# TCDM_00812 Malic enzyme in Trypanosoma cruzi

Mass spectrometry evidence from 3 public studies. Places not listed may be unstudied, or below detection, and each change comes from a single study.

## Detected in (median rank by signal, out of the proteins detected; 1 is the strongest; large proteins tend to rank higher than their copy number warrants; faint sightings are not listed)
cultured cells (Trypanosoma cruzi with Rattus norvegicus) [rank 250 of 3100 (1 study)]
cultured cells [rank 500 of 3200 (3 studies, 290 to 620)]
cultured cells [rank 1200 of 1900 (1 study)]